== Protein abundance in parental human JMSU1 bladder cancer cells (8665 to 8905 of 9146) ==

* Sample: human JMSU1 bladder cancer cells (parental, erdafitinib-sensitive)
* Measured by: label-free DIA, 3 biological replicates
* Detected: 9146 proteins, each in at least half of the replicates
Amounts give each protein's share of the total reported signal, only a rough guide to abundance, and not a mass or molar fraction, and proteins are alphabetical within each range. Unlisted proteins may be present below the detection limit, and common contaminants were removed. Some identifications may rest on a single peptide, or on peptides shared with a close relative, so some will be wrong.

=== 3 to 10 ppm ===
* ALDH1L1
* AP5B1
* ARLN
* ARMCX5
* ASIC1
* ATG4D
* B4GALT3
* B9D1
* BIRC3
* C4BPB
* C4orf46
* CBX6
* CCNB3
* CCNF
* CDKL5
* CDKN2AIPNL
* CHST3
* CHSY3
* CHTF8
* CITED2
* CLN6
* CLN8
* CMC1
* COMMD2
* COQ9
* CRCP
* CSNK1G3
* CTAG2
* DLK2
* DOLK
* DPF1
* DTWD1
* DUS4L
* ELK3
* ENOX2
* ENPP5
* ETFRF1
* ETS2
* EYA4
* FAAP24
* FAM118A
* FAM13A
* FAM200C
* FBXO17
* FBXO31
* FBXO33
* FBXW2
* FBXW4
* FEM1C
* FGF5
* FGL2
* FHIP2B
* FKBP14
* FOXD1
* GDPD5
* GNG10
* GTDC1
* H2BC15
* HDDC3
* HLA-DRA
* HOXB3
* HOXB6
* IGSF3
* IGSF9
* ING5
* INO80B
* INVS
* ISG20
* JAK2
* KDELR3
* KLHDC8B
* KXD1
* LAT2
* LEPROTL1
* LIAT1
* LOXL1
* LPIN3
* LRRC58
* LSM12
* MAML2
* MDFIC
* MDK
* MED6
* MEF2A
* METTL18
* MFAP2
* MFSD8
* MLYCD
* MOCS1
* MSMO1
* MT-ND1
* N4BP2
* NBL1
* NDUFC1
* NFKBIA
* NRXN3
* NTAQ1
* NUDT4B
* NUDT8
* ODC1
* OMA1
* ORMDL3
* PABIR1
* PAIP2
* PBLD
* PCGF5
* PCOLCE2
* PER3
* PHLDA2
* PIK3AP1
* PLAGL2
* PLK4
* PLSCR4
* PLXND1
* POU2F1
* PPT2
* PRKD3
* PROSER3
* PRR16
* PRSS12
* PTGS2
* RAB5IF
* RADX
* RANBP17
* RARA
* RBPMS2
* RCCD1
* RELT
* RGMB
* RILP
* RIT1
* RNF170
* RPS10P5
* RSRP1
* SAMD12
* SDHAF3
* SDHC
* SELENOI
* SELENOM
* SEPHS2
* SETD9
* SLC10A7
* SLC1A3
* SLC26A6
* SLC35F2
* SLC35F6
* SLC9A7
* SMARCD3
* SMIM10L1
* SPATA13
* SPEG
* SPNS1
* SREK1IP1
* SRSF2
* ST3GAL1
* TAGLN3
* TESMIN
* TGFBI
* TIMM10B
* TMCC3
* TMEM147
* TMEM167A
* TMEM184C
* TMEM265
* TMEM50B
* TMEM94
* TSPAN9
* TSPYL2
* TSPYL4
* TTPAL
* TUBA1A
* TUBB4A
* TUBD1
* WNK2
* YIPF5
* ZBTB39
* ZER1
* ZNF142
* ZNF202
* ZNF496
* ZNF518A
* ZNF570
* ZNF595
* ZNF620
* ZNF711
* ZNF839
* ZSCAN20
* ZXDA/ZXDB

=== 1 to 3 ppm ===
* ACTL6B
* ARHGEF35
* ARHGEF39
* BFAR
* C19orf25
* CABLES1
* CASD1
* CCNE1
* CDK18
* CHST6
* CMTM6
* CSRNP2
* DBF4B
* EFNA4
* EI24
* EXO5
* FAAP20
* FAM167A
* FAS
* HIPK1
* HMGXB3
* HOXA13
* HYLS1
* ICMT
* IFT43
* IL1A
* IQCJ-SCHIP1/SCHIP1
* JUN
* KLF11
* KPNA5
* LOXL3
* MAPRE3
* MARK4
* MINDY2
* MPDU1
* NACA4P
* NCR3LG1
* PRADC1
* RPP25L
* SLC39A9
* SNAPC5
* SPRING1
* STEAP2
* STK17A
* STK36
* TM2D1
* TMEM120B
* TMEM164
* TMEM50A
* TRIM45
* USP21
* ZNF48
* ZNF747